LOC100794687 (UBA domain-containing protein), Glycine max

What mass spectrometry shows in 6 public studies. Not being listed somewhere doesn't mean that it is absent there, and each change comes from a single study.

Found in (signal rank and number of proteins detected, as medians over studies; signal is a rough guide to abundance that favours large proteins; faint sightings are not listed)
seed | no. 800 of 3500 (1 study)
alternative protein food | no. 930 of 4300 (1 study)
radicle | no. 800 of 3100 (1 study)
tofu | no. 550 of 1300 (1 study)
root | no. 1300 of 5500 (1 study)
tempeh (microbial community with Glycine max) | no. 710 of 1100 (1 study)
leaf | no. 2500 of 7200 (1 study)